clpB (Chaperone protein ClpB), Akkermansia muciniphila

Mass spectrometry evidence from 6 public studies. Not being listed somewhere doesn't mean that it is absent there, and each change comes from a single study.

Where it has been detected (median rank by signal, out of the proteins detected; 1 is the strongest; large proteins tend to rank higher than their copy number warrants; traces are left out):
* cultured cells  rank 89 of 1400 (4 studies, 15 to 190)
* feces (Mus musculus with Bacteroides caecimuris with Akkermansia muciniphila)  rank 1400 of 3900 (1 study)

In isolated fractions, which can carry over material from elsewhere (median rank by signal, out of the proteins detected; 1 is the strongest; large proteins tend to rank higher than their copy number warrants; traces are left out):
* cultured cells, extracellular vesicles  rank 16 of 1200 (1 study)
* cultured cells, EV-free supernatant  rank 64 of 1000 (1 study)

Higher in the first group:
* added Akkermansia muciniphila vs Bacteroides caecimuris alone, in control mice, in feces of gnotobiotic mice colonized with Bacteroides caecimuris: 6x (n=6)